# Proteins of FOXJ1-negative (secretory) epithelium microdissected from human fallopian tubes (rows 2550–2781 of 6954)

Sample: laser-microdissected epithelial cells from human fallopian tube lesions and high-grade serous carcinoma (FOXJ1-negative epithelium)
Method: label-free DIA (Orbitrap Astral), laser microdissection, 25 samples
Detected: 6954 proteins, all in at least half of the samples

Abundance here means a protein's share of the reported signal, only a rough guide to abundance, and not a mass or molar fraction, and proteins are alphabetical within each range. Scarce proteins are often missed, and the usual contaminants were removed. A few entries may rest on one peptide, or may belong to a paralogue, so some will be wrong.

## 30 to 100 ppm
Gene	Name
ABAT	4-aminobutyrate aminotransferase, mitochondrial
ABCB7	Iron-sulfur clusters transporter ABCB7, mitochondrial
ABHD16A	Phosphatidylserine lipase ABHD16A
ACSF2	Medium-chain acyl-CoA ligase ACSF2, mitochondrial
ADIRF	Adipogenesis regulatory factor
AGPAT3	1-acyl-sn-glycerol-3-phosphate acyltransferase gamma
AKAP9	A-kinase anchor protein 9
ANKRD65	Ankyrin repeat domain-containing protein 65
APOD	Apolipoprotein D
ARF5	ADP-ribosylation factor 5
ARHGEF12	Rho guanine nucleotide exchange factor 12
ASMTL	Probable bifunctional dTTP/UTP pyrophosphatase/methyltransferase protein
ATG3	Ubiquitin-like-conjugating enzyme ATG3
ATG7	Ubiquitin-like modifier-activating enzyme ATG7
B3GAT3	Galactosylgalactosylxylosylprotein 3-beta-glucuronosyltransferase 3
B9D1	B9 domain-containing protein 1
BAG5	BAG family molecular chaperone regulator 5
BCL10	B-cell lymphoma/leukemia 10
BCS1L	Mitochondrial chaperone BCS1
BIN1	Myc box-dependent-interacting protein 1
BUD13	BUD13 homolog
C2CD5	C2 domain-containing protein 5
CAMSAP3	Calmodulin-regulated spectrin-associated protein 3
CASP8	Caspase-8
CAVIN1	Caveolae-associated protein 1
CBLL1	E3 ubiquitin-protein ligase Hakai
CCDC12	Coiled-coil domain-containing protein 12
CCDC22	Coiled-coil domain-containing protein 22
CDC42BPB	Serine/threonine-protein kinase MRCK beta
CDK9	Cyclin-dependent kinase 9
CELF1	CUGBP Elav-like family member 1
CENPV	Centromere protein V
CEP135	Centrosomal protein of 135 kDa
CHD2	Chromodomain-helicase-DNA-binding protein 2
CHKB	Choline/ethanolamine kinase
CHP1	Calcineurin B homologous protein 1
CIAO3	Cytosolic iron-sulfur assembly component 3
CNOT10	CCR4-NOT transcription complex subunit 10
COA6	Cytochrome c oxidase assembly factor 6 homolog
COG5	Conserved oligomeric Golgi complex subunit 5
COQ9	Ubiquinone biosynthesis protein COQ9, mitochondrial
CPPED1	Serine/threonine-protein phosphatase CPPED1
CRK	Adapter molecule crk
CRYZL1	Quinone oxidoreductase-like protein 1
CSNK1D	Casein kinase I isoform delta
CSNK2B	Casein kinase II subunit beta
CTSH	Pro-cathepsin H
CUL7	Cullin-7
CYB5A	Cytochrome b5
CYP20A1	Cytochrome P450 20A1
DCAF12L1	DDB1- and CUL4-associated factor 12-like protein 1
DCTN4	Dynactin subunit 4
DCUN1D4	DCN1-like protein 4
DENND2D	DENN domain-containing protein 2D
DES	Desmin
DHODH	Dihydroorotate dehydrogenase (quinone), mitochondrial
DNAJA2	DnaJ homolog subfamily A member 2
DNAJC11	DnaJ homolog subfamily C member 11
DNAJC19	Mitochondrial import inner membrane translocase subunit TIM14
DST	Dystonin
EIF2AK4	eIF-2-alpha kinase GCN2
EIF2B3	Translation initiation factor eIF2B subunit gamma
EIF3I	Eukaryotic translation initiation factor 3 subunit I
EIPR1	EARP and GARP complex-interacting protein 1
ELOB	Elongin-B
EMC4	ER membrane protein complex subunit 4
EMX2	Homeobox protein EMX2
EP300	Histone acetyltransferase p300
EPDR1	Mammalian ependymin-related protein 1
ERBIN	Erbin
ERC1	ELKS/Rab6-interacting/CAST family member 1
ETFDH	Electron transfer flavoprotein-ubiquinone oxidoreductase, mitochondrial
FAAH	Fatty-acid amide hydrolase 1
FAF1	FAS-associated factor 1
FMNL2	Formin-like protein 2
FXYD1	Phospholemman
GALC	Galactocerebrosidase
GARS1	Glycine--tRNA ligase
GATC	Glutamyl-tRNA(Gln) amidotransferase subunit C, mitochondrial
GBA1	Lysosomal acid glucosylceramidase
GCLM	Glutamate--cysteine ligase regulatory subunit
GDA	Guanine deaminase
GFM1	Elongation factor G, mitochondrial
GIT1	ARF GTPase-activating protein GIT1
GNE	Bifunctional UDP-N-acetylglucosamine 2-epimerase/N-acetylmannosamine kinase
GNPDA1	Glucosamine-6-phosphate deaminase 1
GOLGA5	Golgin subfamily A member 5
GOLM2	Protein GOLM2
GPKOW	G-patch domain and KOW motifs-containing protein
GPR107	Protein GPR107
GRB7	Growth factor receptor-bound protein 7
GSTZ1	Maleylacetoacetate isomerase
GTF2F1	General transcription factor IIF subunit 1
GTF3C1	General transcription factor 3C polypeptide 1
HARS2	Histidine--tRNA ligase, mitochondrial
HBS1L	HBS1-like protein
HEXIM1	Protein HEXIM1
HGS	Hepatocyte growth factor-regulated tyrosine kinase substrate
HRAS	GTPase HRas
HRG	Histidine-rich glycoprotein
HSDL1	Inactive hydroxysteroid dehydrogenase-like protein 1
HSDL2	Hydroxysteroid dehydrogenase-like protein 2
IFT172	Intraflagellar transport protein 172 homolog
IFT52	Intraflagellar transport protein 52 homolog
IFT74	Intraflagellar transport protein 74 homolog
IFT81	Intraflagellar transport protein 81 homolog
IL21	Interleukin-21
IMPACT	Protein IMPACT
ITPK1	Inositol-tetrakisphosphate 1-kinase
L2HGDH	L-2-hydroxyglutarate dehydrogenase, mitochondrial
LAMC2	Laminin subunit gamma-2
LARP4B	La-related protein 4B
LENG9	Leukocyte receptor cluster member 9
LIPA	Lysosomal acid lipase/cholesteryl ester hydrolase
LMF2	Lipase maturation factor 2
LRG1	Leucine-rich alpha-2-glycoprotein
LRRC40	Leucine-rich repeat-containing protein 40
LSM12	Protein LSM12
LSM7	U6 snRNA-associated Sm-like protein LSm7
MCAT	Malonyl-CoA-acyl carrier protein transacylase, mitochondrial
MCM3	DNA replication licensing factor MCM3
MCU	Calcium uniporter protein, mitochondrial
MECOM	Histone-lysine N-methyltransferase MECOM
MOB4	MOB-like protein phocein
MRPL1	Large ribosomal subunit protein uL1m
MRPL2	Large ribosomal subunit protein uL2m
MRPL4	Large ribosomal subunit protein uL4m
MRPL53	Large ribosomal subunit protein mL53
MRTO4	mRNA turnover protein 4 homolog
MT-CO1	Cytochrome c oxidase subunit 1
MTHFD1L	Monofunctional C1-tetrahydrofolate synthase, mitochondrial
MYLK	Myosin light chain kinase, smooth muscle
MYO5B	Unconventional myosin-Vb
NAE1	NEDD8-activating enzyme E1 regulatory subunit
NCOR1	Nuclear receptor corepressor 1
NEMP1	Nuclear envelope integral membrane protein 1
NFIB	Nuclear factor 1 B-type
NIFK	MKI67 FHA domain-interacting nucleolar phosphoprotein
NIPBL	Nipped-B-like protein
NOB1	RNA-binding protein NOB1
NOL10	Nucleolar protein 10
NOL11	Nucleolar protein 11
NR2F6	Nuclear receptor subfamily 2 group F member 6
NRBP1	Nuclear receptor-binding protein
NT5DC1	5'-nucleotidase domain-containing protein 1
NUBP2	Cytosolic Fe-S cluster assembly factor NUBP2
NUP43	Nucleoporin Nup43
ODAD3	Outer dynein arm-docking complex subunit 3
PARVA	Alpha-parvin
PCYOX1L	Prenylcysteine oxidase 1-like
PDE6D	Retinal rod rhodopsin-sensitive cGMP 3',5'-cyclic phosphodiesterase subunit delta
PEA15	Astrocytic phosphoprotein PEA-15
PFDN5	Prefoldin subunit 5
PGGT1B	Geranylgeranyl transferase type-1 subunit beta
PHF23	PHD finger protein 23
PIN1	Peptidyl-prolyl cis-trans isomerase NIMA-interacting 1
PITPNM1	Membrane-associated phosphatidylinositol transfer protein 1
PKHD1	Fibrocystin
PLCB4	1-phosphatidylinositol 4,5-bisphosphate phosphodiesterase beta-4
PNPT1	Polyribonucleotide nucleotidyltransferase 1, mitochondrial
POLR2C	DNA-directed RNA polymerase II subunit RPB3
PPP1R8	Nuclear inhibitor of protein phosphatase 1
PPP4R3A	Serine/threonine-protein phosphatase 4 regulatory subunit 3A
PRCP	Lysosomal Pro-X carboxypeptidase
PRUNE1	Exopolyphosphatase PRUNE1
PTER	N-acetyltaurine hydrolase
PUS1	Pseudouridylate synthase 1 homolog
QPRT	Nicotinate-nucleotide pyrophosphorylase [carboxylating]
QSOX1	Sulfhydryl oxidase 1
RAB32	Ras-related protein Rab-32
RAVER1	Ribonucleoprotein PTB-binding 1
RBM38	RNA-binding protein 38
RBM7	RNA-binding protein 7
RDX	Radixin
RFC2	Replication factor C subunit 2
RFT1	Man(5)GlcNAc(2)-PP-dolichol translocation protein RFT1
RHOA	Transforming protein RhoA
RNMT	mRNA cap guanine-N(7) methyltransferase
ROPN1L	Ropporin-1-like protein
SAP18	Histone deacetylase complex subunit SAP18
SCAMP3	Secretory carrier-associated membrane protein 3
SGTA	Small glutamine-rich tetratricopeptide repeat-containing protein alpha
SIPA1	Signal-induced proliferation-associated protein 1
SLAIN2	SLAIN motif-containing protein 2
SLC25A20	Mitochondrial carnitine/acylcarnitine carrier protein
SLC35A2	UDP-galactose translocator
SLC39A11	Zinc transporter ZIP11
SMARCE1	SWI/SNF-related matrix-associated actin-dependent regulator of chromatin subfamily E member 1
SMCHD1	Structural maintenance of chromosomes flexible hinge domain-containing protein 1
SMYD5	Protein-lysine N-trimethyltransferase SMYD5
SNF8	Vacuolar-sorting protein SNF8
SNX4	Sorting nexin-4
SPG21	Maspardin
SPIN1	Spindlin-1
SPINT1	Kunitz-type protease inhibitor 1
SRPK2	SRSF protein kinase 2
STX8	Syntaxin-8
SUDS3	Sin3 histone deacetylase corepressor complex component SDS3
TANK	TRAF family member-associated NF-kappa-B activator
TAP1	Antigen peptide transporter 1
TBC1D30	TBC1 domain family member 30
TBL2	Transducin beta-like protein 2
TERF2IP	Telomeric repeat-binding factor 2-interacting protein 1
TFCP2	Alpha-globin transcription factor CP2
TFIP11	Tuftelin-interacting protein 11
THOC5	THO complex subunit 5
THOC6	THO complex subunit 6
TMOD1	Tropomodulin-1
TP53RK	EKC/KEOPS complex subunit TP53RK
TPMT	Thiopurine S-methyltransferase
TRIM4	E3 ubiquitin-protein ligase TRIM4
TRIP10	Cdc42-interacting protein 4
TRIP11	Thyroid receptor-interacting protein 11
TUBGCP2	Gamma-tubulin complex component 2
TYMP	Thymidine phosphorylase
UACA	Uveal autoantigen with coiled-coil domains and ankyrin repeats
UBA3	NEDD8-activating enzyme E1 catalytic subunit
UBA7	Ubiquitin-like modifier-activating enzyme 7
UBAC2	Ubiquitin-associated domain-containing protein 2
UCHL3	Ubiquitin carboxyl-terminal hydrolase isozyme L3
UFSP2	Ufm1-specific protease 2
UMPS	Uridine 5'-monophosphate synthase
UPF2	Regulator of nonsense transcripts 2
UTRN	Utrophin
VAMP5	Vesicle-associated membrane protein 5
VASP	Vasodilator-stimulated phosphoprotein
VAT1	Synaptic vesicle membrane protein VAT-1 homolog
VPS35L	VPS35 endosomal protein-sorting factor-like
VPS52	Vacuolar protein sorting-associated protein 52 homolog
WASHC4	WASH complex subunit 4
ZC3H14	Zinc finger CCCH domain-containing protein 14
ZNF185	Zinc finger protein 185